# IGFBP5 (Insulin-like growth factor-binding protein 5), Homo sapiens (entries 1 to 190 of 380)

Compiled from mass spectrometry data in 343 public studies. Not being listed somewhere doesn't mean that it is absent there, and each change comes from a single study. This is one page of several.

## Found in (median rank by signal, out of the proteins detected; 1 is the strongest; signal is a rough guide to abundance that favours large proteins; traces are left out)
retinal pigment epithelium: no. 140 of 7100 (1 study)
iPSC-derived retinal pigment epithelium: no. 250 of 7600 (1 study)
Hs68 cells: no. 120 of 1200 (1 study)
cortex-derived Silk-Ovarioids: no. 110 of 580 (1 study)
intervertebral disc: no. 170 of 1400 (1 study)
dentin: no. 54 of 120 (1 study)
NP/inner annulus fibrosus: no. 170 of 990 (1 study)
brainstem organoids: no. 320 of 3000 (1 study)
inner annulus fibrosus: no. 210 of 970 (1 study)
stem cell-derived islets: no. 480 of 4700 (1 study)
nucleus pulposus: no. 200 of 830 (1 study)
aqueous humor: no. 210 of 740 (6 studies, 110 to 340)
amniotic fluid: no. 340 of 1700 (2 studies, 210 to 460)
outer annulus fibrosus: no. 340 of 1500 (1 study)
MRC-5 cells: no. 550 of 3600 (2 studies, 470 to 620)
medulla-derived Silk-Ovarioids: no. 230 of 580 (1 study)
midbrain organoids: no. 780 of 6300 (1 study)
vertebral bone: no. 190 of 360 (1 study)
pancreatic β-like cell spheroids: no. 500 of 2400 (1 study)
HFFF2 cells: no. 870 of 6700 (1 study)
skull bone marrow: no. 720 of 4300 (1 study)
articular cartilage: no. 690 of 3800 (2 studies, 200 to 1200)
MRC-5 cells (Homo sapiens with Simian adenovirus Y25 with Severe acute respiratory syndrome coronavirus 2): no. 870 of 5900 (1 study)
iPSC-derived astrocytes: no. 940 of 6800 (3 studies, 400 to 1100)
BJ-5ta cells: no. 920 of 6400 (1 study)
follicular fluid: no. 370 of 980 (1 study)
anterior lens capsule: no. 880 of 5500 (1 study)
cerebrospinal fluid: no. 370 of 910 (20 studies, middle half 310 to 420)
vitreous humor: no. 300 of 600 (4 studies, 200 to 360)
lens capsule: no. 330 of 680 (2 studies, 210 to 450)
WI-38 cells: no. 640 of 2500 (1 study)
thoracic aorta: no. 1100 of 6800 (1 study)
blood serum: no. 270 of 420 (4 studies, 220 to 780)
iPSC-derived midbrain progenitor cells: no. 1100 of 6700 (1 study)
meninges: no. 750 of 3100 (1 study)
blood plasma: no. 320 of 550 (14 studies, middle half 300 to 380)
prostate: no. 690 of 2500 (1 study)
carotid atherosclerotic plaque: no. 770 of 3000 (2 studies, 530 to 1000)
iPSC-derived midbrain dopaminergic neurons: no. 1200 of 6800 (2 studies, 760 to 1600)
lymph node perfusate: no. 540 of 1500 (1 study)
3D bone model: no. 820 of 3300 (1 study)
skull: no. 960 of 4200 (2 studies, 610 to 1300)
foreskin fibroblasts: no. 1200 of 4900 (2 studies, 630 to 1700)
pancreatic tumor: no. 1500 of 8200 (2 studies, 1100 to 1900)
mesangial cells: no. 1400 of 6800 (1 study)
aortic valve: no. 1100 of 3800 (1 study)
urine: no. 830 of 2300 (4 studies, 720 to 1500)
glioblastoma primary cells: no. 990 of 3200 (1 study)
carotid artery: no. 830 of 2200 (1 study)
semen: no. 660 of 1300 (2 studies, 250 to 1100)
MD55A3 cells: no. 1700 of 7700 (1 study)
Merkel cell carcinoma xenograft tumor (Homo sapiens with Mus musculus): no. 2000 of 11000 (1 study)
cardiac fibroblasts: no. 1300 of 3900 (1 study)
cardiac organoids: no. 1500 of 5200 (2 studies, 1200 to 1700)
dermal fibroblasts: no. 1500 of 5900 (5 studies, 1300 to 3200)
iPSC-derived astrocytes (Homo sapiens with JC polyomavirus): no. 1800 of 7600 (1 study)
cancer-associated fibroblasts: no. 1700 of 6700 (2 studies, 1600 to 1900)
NCI-H660 cells: no. 2000 of 9500 (1 study)
HFF-1 cells (Homo sapiens with Monkeypox virus): no. 1200 of 3000 (1 study)
synovial fibroblasts: no. 1400 of 4100 (2 studies)
pelvis bone marrow: no. 1600 of 5500 (1 study)
heart: no. 1400 of 4200 (3 studies, 1100 to 2400)
surgical drain fluid: no. 910 of 1700 (1 study)
ovary: no. 1400 of 3600 (2 studies, 1200 to 1500)
kidney tubules: no. 1600 of 5000 (1 study)
bone marrow mesenchymal stromal cells: no. 1600 of 4800 (2 studies, 460 to 2700)
mitral valve: no. 1300 of 3000 (1 study)
femoral artery: no. 1400 of 3600 (1 study)
pancreatic islets: no. 1700 of 5200 (2 studies, 1500 to 2000)
muscle-tendon tissue: no. 1300 of 3000 (1 study)
cytotrophoblast progenitor cells: no. 1300 of 2900 (1 study)
craniopharyngioma: no. 1500 of 3600 (1 study)
infrarenal aorta: no. 1200 of 2300 (1 study)
HFF-1 cells: no. 1800 of 4700 (4 studies, 1000 to 5400)
vertebra bone marrow: no. 1900 of 5400 (1 study)
cortical organoids: no. 1900 of 5500 (2 studies, 1300 to 2600)
diffuse intrinsic pontine glioma cells: no. 1500 of 3300 (1 study)
cartilage chondrocytes: no. 1500 of 3100 (1 study)
DKFZ-BT66 cells: no. 2000 of 5700 (1 study)
thyroid: no. 1200 of 1900 (1 study)
WM-266-4 cells: no. 1400 of 2500 (1 study)
nasal epithelium ALI culture: no. 1800 of 4300 (1 study)
telencephalic organoids: no. 2200 of 5900 (1 study)
tear fluid: no. 1600 of 3000 (3 studies, 930 to 1800)
iPSC-derived cardioids: no. 2000 of 4600 (1 study)
right atrium: no. 2200 of 5200 (2 studies, 1600 to 2700)
cerebral organoids: no. 2500 of 6500 (6 studies, 740 to 3900)
CA1 region of hippocampus: no. 2300 of 5300 (1 study)
breast tumor: no. 2400 of 5800 (2 studies, 1600 to 3200)
skin fibroblasts: no. 2100 of 4100 (3 studies, 610 to 2100)
hepatic stellate cells: no. 2600 of 6400 (1 study)
glioblastoma: no. 3000 of 8300 (2 studies, 1500 to 4500)
stem cell-derived cardiomyocyte aggregates: no. 2100 of 4000 (1 study)
LX-2 cells: no. 3000 of 7300 (2 studies, 1200 to 4800)
trophectoderm stem cells: no. 1900 of 3000 (1 study)
ARPE-19 cells: no. 3200 of 8300 (1 study)
mesenchymal stem cells: no. 2100 of 3300 (1 study)
brown adipocytes: no. 2000 of 3100 (1 study)
MCF-7 cells: no. 3000 of 6900 (9 studies, middle half 2500 to 4000)
substantia nigra: no. 2600 of 5000 (2 studies, 2400 to 2700)
lung: no. 3400 of 8800 (3 studies, 3200 to 3600)
choroid plexus organoids: no. 2900 of 6300 (1 study)
CD4+CCR6+ T cells: no. 2600 of 5000 (1 study)
nasal epithelium ALI culture (Homo sapiens with Severe acute respiratory syndrome coronavirus 2): no. 2400 of 4300 (1 study)
perirhinal cortex: no. 2600 of 4900 (1 study)
pancreatic neuroendocrine neoplasm: no. 3100 of 7000 (1 study)
BT-474 cells: no. 3300 of 8000 (2 studies, 820 to 5900)
WM239A cells: no. 3200 of 7200 (1 study)
BT-20 cells: no. 2900 of 6000 (2 studies, 1900 to 3900)
iPSC-derived dopaminergic neurons: no. 3500 of 8800 (1 study)
honeycomb cyst airway: no. 2300 of 3500 (1 study)
breast: no. 3300 of 7300 (1 study)
HEL cells: no. 2800 of 5500 (1 study)
astrocytes: no. 2900 of 5600 (1 study)
iPSC-derived cardiomyocytes: no. 3000 of 6000 (1 study)
iPSC-derived neural cells: no. 3600 of 8300 (1 study)
lentoid bodies: no. 3700 of 8700 (1 study)
synovial membrane: no. 3300 of 7000 (1 study)
TIG-3 cells: no. 3300 of 6700 (1 study)
skin: no. 2400 of 3400 (3 studies, 840 to 2700)
meibomian gland carcinoma cells: no. 2600 of 3800 (1 study)
induced hepatocytes: no. 3200 of 5900 (1 study)
hippocampus: no. 3000 of 5000 (2 studies, 2700 to 3300)
MCF7 and T47D cells: no. 3700 of 7400 (1 study)
HFF-1 cells (Homo sapiens with Human betaherpesvirus 5): no. 3000 of 5100 (1 study)
kidney tubulointerstitium: no. 3500 of 6800 (1 study)
neural progenitor cells: no. 3200 of 5700 (1 study)
IMR-90 cells: no. 3700 of 7500 (1 study)
GSC456 glioblastoma stem cells: no. 3600 of 7000 (1 study)
patient-derived glioblastoma cells: no. 2800 of 4100 (1 study)
neurons: no. 3300 of 5800 (1 study)
DAOY cells: no. 3700 of 7000 (1 study)
lung tumor: no. 3700 of 6800 (2 studies, 3000 to 4400)
melanoma: no. 3100 of 4800 (1 study)
astrocytes (Homo sapiens with Human immunodeficiency virus 1 with Severe acute respiratory syndrome coronavirus 2): no. 3300 of 5600 (1 study)
temporal artery: no. 2900 of 4200 (1 study)
left atrium: no. 3300 of 5300 (1 study)
NB1 cells: no. 3700 of 6700 (1 study)
double-positive cells: no. 3500 of 5800 (1 study)
pleura: no. 3400 of 5500 (1 study)
renal proximal tubular epithelial cells (Homo sapiens with BK polyomavirus): no. 3700 of 6400 (1 study)
astrocytes (Homo sapiens with Severe acute respiratory syndrome coronavirus 2): no. 3500 of 5600 (1 study)
adrenal gland: no. 3800 of 6300 (1 study)
entorhinal cortex: no. 3300 of 4800 (1 study)
interventricular septum: no. 3600 of 5400 (1 study)
HFFF2 cells (Homo sapiens with Human betaherpesvirus 5): no. 4100 of 6800 (1 study)
HFFF-TERT fibroblasts (Homo sapiens with Human betaherpesvirus 5): no. 4200 of 7000 (2 studies, 3300 to 5200)
valve interstitial cells: no. 4400 of 7600 (1 study)
iPSC-derived myoblasts: no. 3900 of 5700 (1 study)
colorectal tumor: no. 5100 of 10000 (1 study)
metastatic pancreatic ductal adenocarcinoma tumor: no. 4300 of 7000 (1 study)
BT-549 cells: no. 4500 of 7500 (1 study)
tumor: no. 4200 of 6200 (1 study)
embryoid bodies: no. 5100 of 9000 (1 study)
medulloblastoma: no. 5000 of 8200 (1 study)
medulloblastoma tumor: no. 5000 of 8300 (1 study)
placenta barrier model: no. 4600 of 7000 (1 study)
SH-SY5Y cells: no. 4800 of 7500 (1 study)
COR-L24 cells: no. 5200 of 8500 (1 study)
T47D cells: no. 4800 of 6900 (1 study)
renal proximal tubular epithelial cells: no. 5000 of 7500 (1 study)
ovarian tumor: no. 5200 of 8100 (2 studies, 5000 to 5400)
HCT116 cells: no. 5500 of 9000 (1 study)
kidney tubular epithelial cells: no. 5600 of 9200 (1 study)
A375 cells: no. 5700 of 9000 (1 study)
embryonic stem cells: no. 5700 of 9000 (1 study)
endothelial colony forming cells: no. 5600 of 8300 (1 study)
head and neck squamous cell carcinoma tumor: no. 5900 of 9200 (1 study)
iPSC-derived macrophages: no. 6100 of 9100 (1 study)

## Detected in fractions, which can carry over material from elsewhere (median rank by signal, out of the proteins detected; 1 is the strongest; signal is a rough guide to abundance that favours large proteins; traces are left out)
iPSC-derived cardiomyocytes, culture medium: no. 3 of 1500 (1 study)
keratinocytes, culture medium: no. 3 of 1200 (1 study)
LN-18 cells, culture medium: no. 3 of 510 (1 study)
T98G cells, culture medium: no. 8 of 450 (1 study)
granulosa cells, culture medium: no. 4 of 85 (1 study)
endometrial stromal cells, culture medium: no. 26 of 620 (1 study)
cancer-associated fibroblasts, culture medium: no. 52 of 2300 (2 studies, 32 to 71)
breast cancer cell lines, culture medium: no. 42 of 1500 (1 study)
iPSC-derived astrocytes, culture medium: no. 66 of 3100 (1 study)
mesenchymal stem cells, culture medium: no. 39 of 950 (1 study)
amniotic mesenchymal stem cells, culture medium: no. 46 of 970 (1 study)
U251 cells, culture medium: no. 21 of 200 (1 study)
T24 cells, extracellular matrix: no. 52 of 880 (1 study)
cardiac fibroblasts, culture medium: no. 25 of 160 (1 study)
mesenchymal stromal cells, extracellular vesicles: no. 92 of 2200 (1 study)
LN-308 cells, culture medium: no. 66 of 1100 (1 study)
amniotic epithelial cells, culture medium: no. 62 of 890 (1 study)
adipocytes, culture medium: no. 84 of 1600 (1 study)
fibroblasts, culture medium: no. 53 of 620 (1 study)
HCC4018 cells, culture medium: no. 82 of 1500 (1 study)
J82 cells, extracellular matrix: no. 47 of 430 (1 study)